Title: RBM14 RNA-binding protein 14 in Homo sapiens (entries 1 to 285 of 1141)

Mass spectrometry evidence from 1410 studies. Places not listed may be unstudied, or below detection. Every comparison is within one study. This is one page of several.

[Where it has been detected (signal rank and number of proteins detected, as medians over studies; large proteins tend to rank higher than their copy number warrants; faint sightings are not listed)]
  D283 Med cells | #85 of 9600 (1 study)
  OMM2.3 cells | #100 of 3300 (1 study)
  Flp-In T-REx 293 cells | #190 of 8300 (1 study)
  medulloblastoma tumor | #200 of 8300 (1 study)
  Huh7 cells (Homo sapiens with MERS coronavirus) | #200 of 6900 (1 study)
  LS180 cells | #280 of 11000 (1 study)
  acute myeloid leukemia cells | #180 of 4300 (1 study)
  293T cells (Homo sapiens with Severe acute respiratory syndrome coronavirus 2) | #240 of 7600 (1 study)
  MCF7 and T47D cells | #250 of 7400 (1 study)
  cortical plate | #150 of 2600 (1 study)
  K029A cells | #250 of 6600 (1 study)
  Huh7 cells (Homo sapiens with SARS coronavirus) | #250 of 6500 (1 study)
  iPSC-derived neuronal cells | #280 of 7600 (1 study)
  jejunal enteroids | #260 of 6700 (1 study)
  embryonic stem cells | #270 of 7100 (6 studies, 120 to 680)
  KYSE-270 cells | #300 of 8300 (1 study)
  ventricular zone | #170 of 2600 (1 study)
  RMG-1 cells | #170 of 2500 (1 study)
  RH36 cells | #220 of 4300 (1 study)
  KBM-7 cells | #300 of 7500 (1 study)
  telencephalic organoids | #270 of 5900 (1 study)
  small airway | #180 of 2600 (1 study)
  Huh7 cells (Homo sapiens with Severe acute respiratory syndrome coronavirus 2) | #280 of 5900 (2 studies, 200 to 360)
  Merkel cell carcinoma xenograft tumor (Homo sapiens with Mus musculus) | #380 of 11000 (1 study)
  1411H cells | #170 of 2100 (1 study)
  MAST109 cells | #350 of 8700 (1 study)
  Hep3B2.1-7 cells | #310 of 6600 (1 study)
  gastric cancer cell lines | #330 of 7500 (1 study)
  Mast97 cells | #360 of 8700 (1 study)
  prostate cancer cells | #320 of 7100 (3 studies, 180 to 650)
  A549 cells (Homo sapiens with Human adenovirus C serotype 5) | #290 of 5600 (1 study)
  SCC13 cells | #260 of 4400 (1 study)
  spleen | #220 of 3200 (1 study)
  SK-N-BE(2) cells (Homo sapiens with Human alphaherpesvirus 3) | #300 of 5600 (1 study)
  neurons | #310 of 5800 (1 study)
  iPSC-derived neural cells | #370 of 8300 (1 study)
  293T cells | #300 of 5400 (2 studies, 230 to 370)
  SNU-423 cells | #330 of 6600 (1 study)
  SF188 cells | #220 of 2800 (1 study)
  SK-N-SH cells (Homo sapiens with Severe acute respiratory syndrome coronavirus 2) | #280 of 4600 (1 study)
  breast cell lines | #200 of 2300 (1 study)
  KCNR cells | #390 of 8700 (1 study)
  TT cells | #370 of 8100 (1 study)
  medulloblastoma | #370 of 7700 (2 studies, 190 to 560)
  SEM cells | #390 of 8100 (1 study)
  double-positive cells | #330 of 5800 (1 study)
  MD55A3 cells | #380 of 7700 (1 study)
  SU.86.86 cells | #390 of 7900 (1 study)
  LP-1 cells | #400 of 8100 (1 study)
  OPM-2 cells | #400 of 8100 (1 study)
  T2 cells | #310 of 4700 (1 study)
  neural stem cell spheroids | #230 of 2600 (1 study)
  CD34+ hematopoietic stem/progenitor cells | #380 of 7000 (1 study)
  kidney tubules | #320 of 5000 (1 study)
  SK-N-SH cells | #260 of 3300 (1 study)
  1321N1 cells | #480 of 11000 (1 study)
  chronic lymphocytic leukemia cells | #290 of 3800 (3 studies, 200 to 470)
  SNU-C5 cells (Homo sapiens with Escherichia coli) | #440 of 9100 (1 study)
  Burkitt lymphoma tumor | #330 of 4900 (1 study)
  osteosarcoma cells | #400 of 7100 (1 study)
  RPMI-8226 cells | #340 of 4900 (3 studies, 330 to 700)
  giant cell tumor of bone cells | #410 of 7000 (1 study)
  KM12L4a cells | #370 of 5600 (1 study)
  diffuse intrinsic pontine glioma cells | #250 of 2600 (1 study)
  MDA-MB-435 cells | #230 of 2000 (1 study)
  SNU-C5 cells | #450 of 8000 (1 study)
  THP-1 cells (Homo sapiens with Semliki Forest virus) | #350 of 4900 (1 study)
  SK-MEL-28 cells | #420 of 7000 (2 studies, 400 to 440)
  PSN1 cells | #480 of 8900 (1 study)
  N/TERT-1 keratinocytes | #420 of 6900 (1 study)
  induced hepatocytes | #390 of 5900 (1 study)
  Huh7 cells | #420 of 6500 (14 studies, middle half 260 to 570)
  bone marrow mesenchymal stem cells | #380 of 5500 (2 studies, 230 to 530)
  pancreatic cancer cells | #410 of 6300 (3 studies, 400 to 480)
  induced pluripotent stem cells | #430 of 7000 (20 studies, middle half 320 to 550)
  naive T cells | #380 of 5400 (1 study)
  iPSC-derived cardiac cells | #430 of 6800 (1 study)
  BPH1 cells | #210 of 1600 (1 study)
  cancer cell lines | #440 of 6900 (2 studies, 220 to 660)
  VCaP cells | #420 of 6300 (2 studies, 380 to 470)
  SK-N-SH cells (Homo sapiens with Japanese encephalitis virus) | #310 of 3200 (1 study)
  LM2 cells | #460 of 7400 (1 study)
  QBI-293 cells | #450 of 7000 (1 study)
  U1 cells (Homo sapiens with Human immunodeficiency virus 1) | #440 of 6400 (1 study)
  JeKo-1 cells | #410 of 5500 (1 study)
  HPB-ALL cells | #310 of 3200 (1 study)
  embryoid bodies | #470 of 7200 (1 study)
  peripheral blood leukocytes | #350 of 4100 (1 study)
  SK-N-BE(2) cells | #450 of 6600 (2 studies, 240 to 650)
  SK-N-SH cells (Homo sapiens with West Nile virus) | #320 of 3200 (1 study)
  Flp-In 293 cells | #490 of 7700 (1 study)
  Calu-3 cells | #490 of 7400 (2 studies, 150 to 820)
  SH-SY5Y cells | #470 of 7100 (16 studies, middle half 400 to 570)
  AGS cells | #410 of 5300 (3 studies, 350 to 550)
  lentoid bodies | #530 of 8700 (1 study)
  naive B cells | #330 of 3300 (2 studies, 300 to 350)
  ABC-1 cells | #330 of 3300 (1 study)
  BE(2)-C cells | #420 of 5400 (2 studies, 400 to 440)
  CHP-212 cells | #250 of 1900 (1 study)
  SD-1 cells | #430 of 5700 (1 study)
  lung adenocarcinoma cells | #490 of 7100 (2 studies, 140 to 830)
  skin tumor | #460 of 6500 (1 study)
  H9 embryonic stem cells | #390 of 4600 (1 study)
  iPSC-derived dopaminergic neurons | #540 of 8800 (1 study)
  glioma stem cells | #490 of 7000 (3 studies, 380 to 980)
  trophectoderm-like cells | #540 of 8600 (1 study)
  EA.hy926 cells | #520 of 7900 (2 studies, 520 to 530)
  melanoma tumor | #310 of 2700 (1 study)
  pancreatic neuroendocrine neoplasm | #500 of 7000 (1 study)
  fibroblasts (Homo sapiens with Human betaherpesvirus 5) | #500 of 6900 (1 study)
  RS4;11 cells | #460 of 5800 (1 study)
  honeycomb cyst airway | #360 of 3500 (1 study)
  brainstem organoids | #330 of 3000 (1 study)
  A2780 cells | #470 of 6100 (4 studies, 400 to 630)
  ALL-SIL cells | #350 of 3300 (1 study)
  KMS-34 cells | #410 of 4700 (1 study)
  KARPAS-45 cells | #350 of 3400 (1 study)
  HSMM-C3 cells | #400 of 4100 (1 study)
  cultured cancer cells | #560 of 8300 (1 study)
  LNCaP AI cells | #510 of 6700 (1 study)
  MFM223 and MDA-MB-231 cells | #520 of 6900 (1 study)
  JHOC-5 cells | #510 of 6900 (2 studies, 440 to 590)
  hESC-derived organoids | #530 of 7200 (1 study)
  A549 cells (Homo sapiens with Influenza A virus) | #520 of 7100 (4 studies, 440 to 840)
  liver sinusoidal endothelial cells | #520 of 6800 (1 study)
  bone marrow leukemic blasts | #290 of 2200 (1 study)
  SaOS-2 cells | #460 of 5400 (2 studies, 110 to 810)
  HK-2 cells (Homo sapiens with Severe acute respiratory syndrome coronavirus 2) | #420 of 4300 (1 study)
  CD4+ T cells | #460 of 5200 (4 studies, 170 to 680)
  MOLT-4 cells | #480 of 5600 (2 studies, 340 to 610)
  LOUCY cells | #380 of 3600 (1 study)
  PNT1A cells | #470 of 5300 (1 study)
  neural stem cells | #590 of 8400 (2 studies, 570 to 610)
  KG-1a cells | #500 of 6000 (1 study)
  HAP1 cells | #540 of 7000 (12 studies, middle half 340 to 620)
  MM6 cells | #500 of 5900 (1 study)
  COR-L24 cells | #600 of 8500 (1 study)
  HMC3 cells | #590 of 8100 (2 studies, 280 to 900)
  LNCaP-abl cells | #280 of 1900 (1 study)
  HSB-2 cells | #380 of 3300 (1 study)
  BLM cells | #580 of 7700 (1 study)
  SNU-387 cells | #520 of 6300 (2 studies, 490 to 550)
  SKM-1 cells | #510 of 6000 (1 study)
  MV4-11 cells | #520 of 6300 (6 studies, 330 to 980)
  RKO cells | #480 of 5200 (9 studies, middle half 310 to 590)
  SK-MEL-147 cells | #590 of 8000 (1 study)
  T-REx-293 cells | #560 of 7100 (2 studies, 550 to 580)
  ES-2 cells | #460 of 4800 (1 study)
  CCRF-CEM cells | #400 of 3600 (1 study)
  HEL92.1.7 cells | #510 of 5800 (1 study)
  Expi293F cells | #390 of 3400 (1 study)
  HSC-6 cells | #380 of 3200 (1 study)
  HEK293T cells | #470 of 4900 (49 studies, middle half 330 to 840)
  hTERT RPE-1 cells | #570 of 7100 (3 studies, 410 to 720)
  iPSC-derived podocytes | #390 of 3400 (1 study)
  OCI-AML5 cells | #520 of 5900 (1 study)
  TEX cells | #550 of 6800 (1 study)
  C-28/I2 cells | #420 of 3800 (1 study)
  IGROV1 cells | #490 of 5200 (1 study)
  SW620 cells | #480 of 5000 (6 studies, 350 to 800)
  LUHMES cells | #470 of 4700 (2 studies, 270 to 660)
  SIG-M5 cells | #520 of 5800 (1 study)
  A375 cells | #520 of 5900 (14 studies, middle half 440 to 800)
  AC16 cells (Homo sapiens with Severe acute respiratory syndrome coronavirus 2) | #450 of 4400 (1 study)
  MelJuSo cells | #490 of 5000 (2 studies, 360 to 620)
  memory T cells | #510 of 5500 (1 study)
  UM-UC-3 cells | #440 of 4100 (2 studies, 390 to 490)
  EOL-1 cells | #530 of 5900 (1 study)
  KG-1 cells | #540 of 6000 (1 study)
  HT-1080 cells | #490 of 5000 (5 studies, 440 to 760)
  pluripotent stem cell-derived neurons | #440 of 4100 (1 study)
  cortical organoids | #490 of 4900 (4 studies, 370 to 530)
  DKFZ-BT40 cells | #530 of 5600 (1 study)
  hCMEC/D3 cells | #520 of 5500 (2 studies, 330 to 710)
  PLB-985 cells | #540 of 5900 (1 study)
  ML-2 cells | #540 of 5800 (1 study)
  NCI-H660 cells | #680 of 9500 (1 study)
  Ewing sarcoma xenograft tumors (Homo sapiens with Mus musculus) | #520 of 5600 (1 study)
  neural progenitor cells | #530 of 5700 (5 studies, 270 to 670)
  glioblastoma stem cells | #380 of 2900 (2 studies, 320 to 440)
  CD8+ CAR-T cells | #560 of 6400 (1 study)
  OCI-AML2 cells | #510 of 5200 (2 studies, 480 to 540)
  CD4+CCR6+ T cells | #500 of 5000 (1 study)
  ME-1 cells | #540 of 5800 (1 study)
  tumor | #560 of 6200 (1 study)
  Caco-2 cells | #510 of 5200 (5 studies, 270 to 2800)
  HEK293 Flp-In cells | #650 of 8400 (1 study)
  U937 cells | #520 of 5400 (6 studies, 400 to 980)
  SKOV3-IP1 cells | #570 of 6300 (1 study)
  P12-ICHIKAWA cells | #410 of 3300 (1 study)
  U251 cells | #530 of 5400 (3 studies, 280 to 830)
  NT2-D1 cells | #500 of 4800 (1 study)
  RD cells | #630 of 7700 (2 studies, 240 to 1000)
  NALM-6 cells | #650 of 8100 (1 study)
  22Rv1 cells | #510 of 5100 (9 studies, middle half 390 to 1000)
  IMR-90 cells | #620 of 7500 (1 study)
  mesangial cells | #600 of 6800 (1 study)
  urothelial tumoroids | #450 of 3800 (1 study)
  HEK293 cells | #520 of 5300 (54 studies, middle half 380 to 730)
  MDA-MB-468 cells | #540 of 5600 (5 studies, 390 to 1100)
  HEK293T cells (Homo sapiens with Human immunodeficiency virus 1) | #200 of 800 (1 study)
  NIH:OVCAR-3 cells | #510 of 4900 (1 study)
  SET-2 cells | #560 of 5900 (1 study)
  A431 cells | #650 of 7900 (3 studies, 360 to 690)
  SW480 cells | #590 of 6500 (9 studies, middle half 420 to 710)
  UT-7 cells | #560 of 5900 (1 study)
  pluripotent stem cells | #550 of 5600 (1 study)
  H441 cells | #650 of 7600 (3 studies, 510 to 930)
  peripheral blood leukemia cells | #560 of 5600 (3 studies, 550 to 730)
  THP-1 cells | #500 of 4400 (20 studies, middle half 380 to 650)
  A431/CCKBR cells | #440 of 3500 (1 study)
  stem cell-derived cerebral organoids | #560 of 5600 (1 study)
  iPSC-derived astrocytes (Homo sapiens with JC polyomavirus) | #660 of 7600 (1 study)
  urothelial tumor cells | #460 of 3700 (1 study)
  Jurkat cells | #570 of 5600 (19 studies, middle half 490 to 680)
  Ewing sarcoma cells | #650 of 7300 (1 study)
  HEK293T cells (Homo sapiens with Human immunodeficiency virus 2) | #220 of 820 (1 study)
  SUP-T1 cells | #390 of 2700 (2 studies, 330 to 460)
  OVCAR-3 cells | #660 of 7300 (3 studies, 530 to 710)
  iPS cells | #450 of 3400 (5 studies, 390 to 670)
  A549-hACE2 cells (Homo sapiens with Severe acute respiratory syndrome coronavirus 2) | #630 of 6700 (1 study)
  ovarian clear cell carcinoma cells | #600 of 6100 (1 study)
  ovarian carcinoma | #510 of 4400 (1 study)
  B cells | #420 of 2900 (3 studies, 330 to 510)
  BT40 cells | #530 of 4600 (1 study)
  MOLT-16 cells | #450 of 3400 (1 study)
  Caco-2 cells (Homo sapiens with Severe acute respiratory syndrome coronavirus 2) | #560 of 5100 (4 studies, 280 to 680)
  peripheral blood AML blasts | #580 of 5500 (1 study)
  A549 cells | #620 of 6200 (29 studies, middle half 520 to 740)
  NCI-H1975 cells | #580 of 5500 (2 studies)
  neural retina | #220 of 810 (1 study)
  RT-112 cells | #400 of 2600 (2 studies, 130 to 670)
  peripheral blood mononuclear cells | #610 of 5900 (5 studies, 210 to 920)
  HCT116 cells | #560 of 5100 (34 studies, middle half 500 to 790)
  jejunal enterocytes | #620 of 6200 (1 study)
  PEER cells | #460 of 3400 (1 study)
  induced regulatory T cells | #470 of 3500 (1 study)
  colorectal cancer organoids | #620 of 6200 (3 studies, 460 to 760)
  JJN-3 cells | #730 of 8400 (1 study)
  epithelium overlying fibroblastic foci | #400 of 2500 (1 study)
  T cells | #490 of 3900 (6 studies, 170 to 890)
  iPSC-derived midbrain progenitor cells | #650 of 6700 (1 study)
  SW48 cells | #460 of 3400 (1 study)
  OCI-AML3 cells | #520 of 4300 (3 studies, 320 to 1100)
  T-ALL cells | #550 of 4800 (2 studies, 440 to 660)
  CD34+ bone marrow cells | #510 of 4100 (1 study)
  naive pluripotent stem cells | #520 of 4300 (1 study)
  VM-Cub-1 cells | #390 of 2400 (1 study)
  OECM-1 cells | #650 of 6700 (1 study)
  DKFZ-BT66 cells | #610 of 5700 (1 study)
  KM12 cells | #590 of 5500 (2 studies, 580 to 610)
  SK-N-BE(2)-C cells | #550 of 4700 (1 study)
  MM.1S cells | #610 of 5600 (8 studies, middle half 490 to 740)
  regulatory T cells | #450 of 3100 (1 study)
  BT-549 cells | #620 of 5900 (4 studies, 490 to 760)
  CuFi-5 cells | #490 of 3700 (1 study)
  T24 cells | #540 of 4400 (4 studies, 100 to 840)
  A549 cells (Homo sapiens with Influenza B virus) | #600 of 5300 (1 study)
  Mono-Mac-6 cells | #630 of 6000 (1 study)
  brain endothelial cells | #750 of 8500 (1 study)
  lymphoblastoid cells | #490 of 3600 (2 studies, 420 to 560)
  HMy2.C1R cells | #720 of 7700 (1 study)
  brain microvascular endothelial cells | #580 of 4900 (5 studies, 430 to 1300)
  CD3+ T cells | #460 of 3100 (1 study)
  mobilized peripheral blood CD34+ cells | #750 of 8300 (1 study)
  ERα-CALUX cells | #570 of 4700 (1 study)
  conventional CD4+ T cells | #450 of 3000 (1 study)
  OV231 cells | #700 of 7200 (1 study)
  iPSC-derived cardioids | #560 of 4600 (1 study)
  jejunal mucosa | #670 of 6400 (1 study)
  dentate gyrus | #580 of 4900 (1 study)
  Hs 578T cells | #630 of 5600 (2 studies, 610 to 650)
  A549-hACE2 cells | #680 of 6700 (1 study)
  oral squamous cell carcinoma tissue | #350 of 1700 (1 study)
  K562 cells | #650 of 5900 (24 studies, middle half 540 to 860)
  tumor pericytes | #630 of 5600 (1 study)
  skeletal muscle organoids | #260 of 920 (1 study)
  SeAx cells | #500 of 3500 (1 study)
  PL-21 cells | #640 of 5700 (1 study)
  NCI-H292 cells | #660 of 6000 (1 study)
  NCI-H929 cells | #790 of 8500 (1 study)
  hematopoietic stem cells | #500 of 3500 (1 study)
  MIA PaCa-2 cells | #610 of 5100 (13 studies, middle half 520 to 670)
  A-498 cells | #630 of 5300 (2 studies, 570 to 680)
  iPSC-derived retinal pigment epithelium | #750 of 7600 (1 study)